DPYSL3 Dihydropyrimidinase-related protein 3 in Homo sapiens (entries 1 to 280 of 1122)

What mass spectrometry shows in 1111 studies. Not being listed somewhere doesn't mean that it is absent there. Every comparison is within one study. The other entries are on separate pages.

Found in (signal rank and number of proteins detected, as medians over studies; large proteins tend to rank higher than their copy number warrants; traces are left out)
• hippocampal graft (Homo sapiens with Mus musculus) | no. 17 of 7600 (1 study)
• induced neurons | no. 15 of 5900 (5 studies, 6 to 130)
• iPSC-derived cortical neurons | no. 18 of 5500 (2 studies, 6 to 29)
• cortical neurons | no. 12 of 2200 (1 study)
• medulloblastoma | no. 24 of 7700 (2 studies, 23 to 26)
• medulloblastoma tumor | no. 31 of 8300 (1 study)
• pluripotent stem cell-derived neurons | no. 23 of 4100 (1 study)
• iPSC-derived dopaminergic neurons | no. 40 of 8800 (1 study)
• cortical plate | no. 22 of 2600 (1 study)
• differentiated SH-SY5Y cells | no. 16 of 1300 (1 study)
• iPSC-derived midbrain dopaminergic neurons | no. 38 of 6800 (2 studies, 28 to 48)
• cerebral organoids | no. 35 of 5400 (9 studies, middle half 21 to 110)
• spinal cord | no. 14 of 820 (1 study)
• cerebellar white matter | no. 15 of 890 (1 study)
• iPSC-derived astrocytes (Homo sapiens with JC polyomavirus) | no. 45 of 7600 (1 study)
• striatum | no. 15 of 840 (1 study)
• cortical organoids | no. 38 of 4800 (5 studies, 22 to 82)
• subplate | no. 16 of 830 (1 study)
• brain organoids (Homo sapiens with Oropouche virus) | no. 42 of 5200 (1 study)
• Merkel cell carcinoma xenograft tumor (Homo sapiens with Mus musculus) | no. 64 of 11000 (1 study)
• ReN-derived astrocytes | no. 30 of 2300 (1 study)
• glioblastoma tumor | no. 35 of 3100 (1 study)
• lateral ganglionic eminence | no. 18 of 770 (1 study)
• iPSC-derived astrocytes | no. 54 of 6800 (3 studies, 9 to 690)
• dorsal subventricular zone | no. 22 of 770 (1 study)
• iPSC-derived neurons | no. 68 of 6800 (6 studies, 28 to 660)
• A-498 cells | no. 72 of 7400 (1 study)
• HFE145 cells | no. 41 of 2400 (1 study)
• bone marrow stromal stem cells | no. 51 of 3700 (1 study)
• NCH82 cells | no. 43 of 2600 (1 study)
• mitral valve | no. 46 of 3000 (1 study)
• dorsolateral prefrontal cortex | no. 46 of 2800 (1 study)
• medial ganglionic eminence | no. 24 of 760 (1 study)
• iPSC-derived neuronal cells | no. 81 of 7600 (1 study)
• H9 embryonic stem cells | no. 63 of 4600 (1 study)
• neurons | no. 74 of 5800 (1 study)
• LX-2 cells | no. 86 of 7300 (2 studies, 36 to 140)
• pheochromocytoma cells | no. 61 of 3600 (1 study)
• gingival epithelial cells | no. 35 of 1100 (1 study)
• midbrain organoids | no. 69 of 4400 (2 studies, 9 to 130)
• granulosa cells | no. 66 of 4000 (4 studies, 57 to 99)
• neural stem cells | no. 97 of 8400 (2 studies, 92 to 100)
• metastatic pancreatic ductal adenocarcinoma tumor | no. 92 of 7000 (1 study)
• iPSC-derived neural cells | no. 100 of 8300 (1 study)
• differentiated neurons | no. 64 of 3200 (1 study)
• TT cells | no. 110 of 8100 (1 study)
• iPSC-derived midbrain progenitor cells | no. 100 of 6700 (1 study)
• SUIT-2 cells | no. 60 of 2300 (2 studies, 56 to 65)
• brainstem | no. 84 of 4000 (1 study)
• iPS cells | no. 77 of 3400 (5 studies, 54 to 290)
• PNT1A cells | no. 98 of 5300 (1 study)
• LS1034 cells | no. 120 of 7900 (1 study)
• LGG275 astrocytoma cells | no. 100 of 5300 (1 study)
• D283 Med cells | no. 140 of 9600 (1 study)
• frontal lobe | no. 79 of 3000 (1 study)
• stem cell-derived cardiomyocyte aggregates | no. 92 of 4000 (1 study)
• differentiated neural progenitor cells | no. 110 of 5900 (1 study)
• olfactory bulb | no. 82 of 3000 (2 studies, 72 to 91)
• fibroblasts (Homo sapiens with Murine respirovirus) | no. 130 of 7300 (1 study)
• thoracic aorta | no. 120 of 6800 (1 study)
• SUIT-2.028 cells | no. 63 of 1700 (1 study)
• pancreatic tumor | no. 130 of 7600 (3 studies, 100 to 140)
• skeletal muscle organoids | no. 46 of 920 (1 study)
• HFFF-TERT fibroblasts (Homo sapiens with human cytomegalovirus) | no. 120 of 5800 (1 study)
• COR-L24 cells | no. 140 of 8500 (1 study)
• NT2-D1 cells | no. 110 of 4800 (1 study)
• double-positive cells | no. 120 of 5800 (1 study)
• hepatocyte-like cells | no. 89 of 3300 (1 study)
• aortic valve | no. 97 of 3800 (1 study)
• iPSC-derived cardiomyocytes | no. 110 of 4600 (8 studies, middle half 76 to 270)
• high-grade glioma | no. 96 of 3500 (2 studies, 56 to 140)
• cartilage chondrocytes | no. 91 of 3100 (1 study)
• neural retina | no. 47 of 810 (1 study)
• medulla oblongata | no. 92 of 2900 (1 study)
• urinary bladder | no. 120 of 4600 (1 study)
• ovarian tumor | no. 150 of 7300 (3 studies, 89 to 250)
• retina | no. 110 of 4100 (2 studies, 65 to 160)
• PeTa cells | no. 110 of 3700 (1 study)
• premotor cortex | no. 110 of 3700 (1 study)
• WaGa cells (Homo sapiens with Merkel cell polyomavirus) | no. 120 of 4200 (1 study)
• stem cell-derived cerebral organoids | no. 130 of 5600 (1 study)
• CHME3 cells | no. 110 of 3800 (1 study)
• colon submucosa/wall | no. 100 of 3000 (1 study)
• 1321N1 cells | no. 190 of 11000 (1 study)
• SH-SY5Y cells | no. 160 of 7100 (14 studies, middle half 52 to 270)
• brainstem organoids | no. 110 of 3000 (1 study)
• HFFF-TERT fibroblasts | no. 160 of 6900 (2 studies, 120 to 210)
• lentoid bodies | no. 180 of 8700 (1 study)
• embryonic stem cells | no. 170 of 7100 (6 studies, 77 to 270)
• infrarenal aorta | no. 98 of 2300 (1 study)
• induced pluripotent stem cells | no. 170 of 7000 (20 studies, middle half 110 to 240)
• femoral artery | no. 120 of 3600 (1 study)
• Hs 578T cells | no. 160 of 5600 (2 studies, 77 to 230)
• HFE cells | no. 85 of 1700 (1 study)
• telencephalic organoids | no. 160 of 5900 (1 study)
• NB1 cells | no. 200 of 8300 (2 studies, 180 to 210)
• KCNR cells | no. 200 of 8700 (1 study)
• prostate | no. 110 of 2500 (5 studies, 59 to 990)
• tumor | no. 170 of 6200 (1 study)
• cytotrophoblast progenitor cells | no. 120 of 2900 (1 study)
• middle temporal gyrus | no. 130 of 3200 (1 study)
• bone marrow stromal cells | no. 120 of 2800 (2 studies, 71 to 170)
• HFFF-TERT fibroblasts (Homo sapiens with Vaccinia virus) | no. 190 of 6900 (2 studies, 140 to 240)
• neural stem cell spheroids | no. 120 of 2600 (1 study)
• SNU-423 cells | no. 180 of 6600 (1 study)
• glioblastoma cells | no. 140 of 3600 (7 studies, 56 to 780)
• gastric tumor stroma | no. 92 of 1500 (1 study)
• epiretinal membrane | no. 80 of 1200 (1 study)
• dental pulp stem cells | no. 160 of 4400 (1 study)
• SK-N-SH cells (Homo sapiens with Severe acute respiratory syndrome coronavirus 2) | no. 160 of 4600 (1 study)
• cancer-associated fibroblasts | no. 200 of 6700 (2 studies, 200 to 210)
• hepatic stellate cells | no. 200 of 6400 (1 study)
• aortic smooth muscle cells | no. 180 of 5300 (1 study)
• stem cell-derived islets | no. 170 of 4700 (1 study)
• embryoid bodies | no. 220 of 7200 (1 study)
• brain | no. 170 of 4300 (6 studies, 58 to 250)
• thyroid gland | no. 160 of 4000 (3 studies, 110 to 230)
• left atrium | no. 190 of 5300 (1 study)
• kidney tubules | no. 180 of 5000 (1 study)
• BJ-5ta cells | no. 210 of 6400 (1 study)
• KGN cells | no. 170 of 4100 (3 studies, 49 to 180)
• ventricular zone | no. 140 of 2600 (1 study)
• U251 cells | no. 200 of 5400 (3 studies, 190 to 900)
• bone marrow mesenchymal stromal cells | no. 190 of 4800 (2 studies, 100 to 280)
• fibroblastic foci | no. 120 of 2000 (2 studies, 120 to 130)
• cerebral cortex | no. 190 of 4600 (6 studies, 22 to 250)
• hESC-derived organoids | no. 240 of 7200 (1 study)
• HCA2 fibroblasts | no. 130 of 2000 (1 study)
• HFFF2 cells | no. 240 of 6700 (1 study)
• SK-N-BE(2)-C cells | no. 200 of 4700 (1 study)
• 1BR3-hTERT cells | no. 250 of 7400 (1 study)
• mesenchymal stem cells | no. 200 of 4800 (4 studies, 180 to 1300)
• CHLA-266 cells | no. 150 of 2700 (1 study)
• temporal lobe | no. 180 of 3800 (1 study)
• astrocytes | no. 190 of 4000 (3 studies, 51 to 980)
• fibroblasts (Homo sapiens with human cytomegalovirus) | no. 240 of 6600 (1 study)
• frontal cortex | no. 180 of 3500 (6 studies, 83 to 270)
• induced hepatocytes | no. 230 of 5900 (1 study)
• GAMG cells | no. 260 of 7000 (2 studies, 230 to 280)
• Mast97 cells | no. 290 of 8700 (1 study)
• carotid atherosclerotic plaque | no. 170 of 3000 (2 studies, 66 to 280)
• ovarian carcinoma | no. 210 of 4400 (1 study)
• pancreatic stroma | no. 140 of 2000 (1 study)
• seminal vesicle | no. 140 of 1800 (1 study)
• HUVEC-CS cells | no. 250 of 5900 (1 study)
• epithelium overlying fibroblastic foci | no. 170 of 2500 (1 study)
• sensorimotor cortex | no. 190 of 3200 (1 study)
• pleura | no. 250 of 5500 (1 study)
• astrocytes (Homo sapiens with Severe acute respiratory syndrome coronavirus 2) | no. 250 of 5600 (1 study)
• iPSC-derived cardiac cells | no. 280 of 6800 (1 study)
• uterosacral ligament | no. 100 of 870 (1 study)
• DKFZ-BT66 cells | no. 260 of 5700 (1 study)
• DAOY cells | no. 270 of 5900 (2 studies, 190 to 350)
• hTERT-BJ-5ta fibroblasts | no. 170 of 2300 (1 study)
• colorectal tumor | no. 220 of 4000 (5 studies, 170 to 770)
• iris | no. 190 of 2800 (1 study)
• temporal artery | no. 230 of 4200 (1 study)
• coronary artery | no. 110 of 880 (1 study)
• internal thoracic artery endothelial cells | no. 200 of 3000 (1 study)
• spleen | no. 210 of 3200 (1 study)
• patient-derived glioblastoma cells | no. 230 of 4100 (1 study)
• SF188 cells | no. 190 of 2800 (1 study)
• hippocampus | no. 240 of 4100 (4 studies, 120 to 1500)
• muscle-tendon tissue | no. 200 of 3000 (1 study)
• 786-O cells | no. 120 of 1100 (2 studies, 92 to 150)
• lung tumor | no. 250 of 4700 (5 studies, 130 to 270)
• ovary | no. 220 of 3600 (2 studies, 160 to 280)
• WPMY-1 cells | no. 210 of 3100 (1 study)
• Hs 766T cells | no. 180 of 2400 (2 studies, 78 to 290)
• white matter | no. 170 of 2000 (6 studies, 120 to 300)
• low-grade serous ovarian carcinoma cell lines | no. 280 of 5500 (1 study)
• Caki-1 cells | no. 180 of 2200 (1 study)
• endometrium | no. 240 of 4000 (1 study)
• neural progenitor cells | no. 290 of 5700 (5 studies, 72 to 340)
• parietal cortex | no. 240 of 3700 (1 study)
• A549 cells (Homo sapiens with Severe acute respiratory syndrome coronavirus 2) | no. 260 of 4500 (3 studies, 240 to 1900)
• MKL-1 cells (Homo sapiens with Merkel cell polyomavirus) | no. 240 of 3900 (1 study)
• pluripotent stem cells | no. 290 of 5600 (1 study)
• renal proximal tubular epithelial cells (Homo sapiens with BK polyomavirus) | no. 340 of 7500 (1 study)
• articular chondrocytes | no. 250 of 4000 (2 studies, 200 to 300)
• paraganglioma | no. 230 of 3500 (1 study)
• choroid plexus organoids | no. 320 of 6300 (1 study)
• cerebellum | no. 240 of 3700 (5 studies, 170 to 430)
• testicular peritubular cells | no. 140 of 1200 (1 study)
• renal proximal tubular epithelial cells | no. 350 of 7500 (1 study)
• H1792 cells | no. 220 of 2900 (1 study)
• H4 cells | no. 290 of 5100 (1 study)
• astrocytes (Homo sapiens with Human immunodeficiency virus 1 with Severe acute respiratory syndrome coronavirus 2) | no. 300 of 5600 (1 study)
• MAST109 cells | no. 380 of 8700 (1 study)
• appendix | no. 190 of 2000 (1 study)
• cardiac fibroblasts | no. 230 of 3200 (2 studies, 96 to 370)
• umbilical artery | no. 93 of 500 (1 study)
• iPSC-derived endothelial cells | no. 340 of 6700 (1 study)
• 2102Ep cells | no. 240 of 3200 (1 study)
• NCI-H1650 cells | no. 250 of 3300 (1 study)
• iPSC-derived cardiomyocyte differentiation culture | no. 280 of 4400 (1 study)
• liver endothelial cells | no. 400 of 8400 (1 study)
• perirhinal cortex | no. 300 of 4900 (1 study)
• hepatic progenitor cells | no. 250 of 3400 (1 study)
• cardiac organoids | no. 320 of 5200 (2 studies, 290 to 340)
• podocytes | no. 230 of 2700 (2 studies, 200 to 250)
• substantia nigra | no. 250 of 3200 (4 studies, 120 to 320)
• HUVEC | no. 340 of 6000 (7 studies, 53 to 610)
• lung | no. 250 of 3100 (11 studies, middle half 200 to 280)
• testis | no. 340 of 5700 (1 study)
• foreskin fibroblasts | no. 250 of 3000 (3 studies, 190 to 1000)
• ChiPS4 cells | no. 280 of 3900 (1 study)
• lung endothelial cells | no. 420 of 8500 (1 study)
• pericytes | no. 370 of 6500 (1 study)
• peritoneum | no. 83 of 320 (1 study)
• iPSC-derived skeletal muscle cells | no. 160 of 1200 (1 study)
• RPE1 cells | no. 250 of 3000 (6 studies, 94 to 500)
• trophectoderm stem cells | no. 260 of 3000 (1 study)
• cerebellar cortex | no. 160 of 1100 (2 studies, 22 to 300)
• carotid artery | no. 160 of 1200 (2 studies, 140 to 190)
• endothelial cells | no. 240 of 2700 (2 studies, 180 to 310)
• articular cartilage | no. 300 of 3800 (2 studies, 160 to 440)
• right atrium | no. 350 of 5200 (2 studies, 250 to 450)
• glioma stem cells | no. 410 of 7000 (3 studies, 270 to 460)
• blood outgrowth endothelial cells | no. 450 of 8300 (1 study)
• glomerulus | no. 200 of 1600 (6 studies, 120 to 480)
• medulla-derived Silk-Ovarioids | no. 120 of 580 (1 study)
• synovial membrane | no. 410 of 7000 (1 study)
• occipital artery | no. 320 of 4200 (1 study)
• motor cortex | no. 280 of 3000 (1 study)
• BE(2)-C cells | no. 370 of 5400 (2 studies, 370 to 380)
• dermis | no. 240 of 2300 (3 studies, 150 to 430)
• pericytes (Homo sapiens with Severe acute respiratory syndrome coronavirus 2) | no. 410 of 6500 (1 study)
• dentate gyrus | no. 360 of 4900 (1 study)
• anus | no. 260 of 2600 (1 study)
• ERα-CALUX cells | no. 350 of 4700 (1 study)
• lung adenocarcinoma cells | no. 390 of 5600 (3 studies, 360 to 1400)
• hTERT RPE-1 cells | no. 440 of 7100 (3 studies, 290 to 630)
• TIG-3 cells | no. 420 of 6700 (1 study)
• cardiac microtissue | no. 300 of 3300 (1 study)
• GSC456 glioblastoma stem cells | no. 440 of 7000 (1 study)
• HFF-1 cells | no. 360 of 4700 (4 studies, 300 to 1500)
• SK-N-SH cells | no. 300 of 3300 (1 study)
• cortex-derived Silk-Ovarioids | no. 130 of 580 (1 study)
• synovial fibroblasts | no. 340 of 4100 (2 studies, 97 to 580)
• HFFF-TERT fibroblasts (Homo sapiens with Human betaherpesvirus 5) | no. 450 of 7000 (2 studies, 320 to 580)
• neuroepithelial stem cells | no. 300 of 3200 (1 study)
• occipital cortex | no. 330 of 3800 (1 study)
• NT2 cells | no. 420 of 6100 (2 studies)
• menstrual blood-derived mesenchymal stem cells | no. 190 of 1300 (1 study)
• brain endothelial cells | no. 500 of 8500 (1 study)
• PSN1 cells | no. 520 of 8900 (1 study)
• skin fibroblasts | no. 350 of 4100 (9 studies, middle half 210 to 440)
• SKOV3-IP1 cells | no. 440 of 6300 (1 study)
• oral squamous cell carcinoma | no. 380 of 4600 (1 study)
• craniopharyngioma | no. 340 of 3600 (1 study)
• kidney tubular epithelial cells | no. 540 of 9200 (1 study)
• temporal cortex | no. 390 of 4800 (2 studies, 74 to 710)
• prefrontal cortex | no. 230 of 1600 (3 studies, 61 to 260)
• kidney endothelial cells | no. 520 of 8500 (1 study)
• breast tumor | no. 310 of 3100 (8 studies, middle half 150 to 390)
• SK-N-SH cells (Homo sapiens with Japanese encephalitis virus) | no. 320 of 3200 (1 study)
• meningioma | no. 190 of 1100 (3 studies, 140 to 460)
• pericytes (Homo sapiens with Human immunodeficiency virus 1 with Severe acute respiratory syndrome coronavirus 2) | no. 460 of 6500 (1 study)
• coronary artery endothelial cells | no. 360 of 3900 (4 studies, 290 to 380)
• Caki-2 cells | no. 170 of 910 (1 study)
• SK-N-SH cells (Homo sapiens with West Nile virus) | no. 330 of 3200 (1 study)
• meninges | no. 310 of 2800 (2 studies, 300 to 320)
• cardiac endothelial cells | no. 540 of 8400 (1 study)
• Tig120 fibroblasts | no. 350 of 3500 (1 study)
• LPS141 cells | no. 480 of 6600 (1 study)
• amnion | no. 270 of 2100 (1 study)
• glomeruli | no. 240 of 1600 (3 studies, 160 to 270)
• sural nerve | no. 180 of 920 (1 study)
• olfactory mucosa | no. 350 of 3300 (1 study)
• SW1990 cells | no. 500 of 7000 (1 study)
• brain microvascular endothelial cells | no. 420 of 4900 (5 studies, 340 to 490)
• visceral adipose tissue | no. 290 of 2300 (3 studies, 270 to 450)
• tonsil | no. 360 of 3600 (2 studies, 340 to 390)
• gastric tumor tissue immune cells | no. 250 of 1600 (1 study)
• MRC-5 cells | no. 360 of 3500 (3 studies, 350 to 890)
• cholangiocytes | no. 530 of 7500 (1 study)
• SU-DIPGXIII cells | no. 320 of 2600 (1 study)
• mural thrombus | no. 260 of 1700 (1 study)
• bone marrow mesenchymal stem cells | no. 390 of 4000 (3 studies, 190 to 800)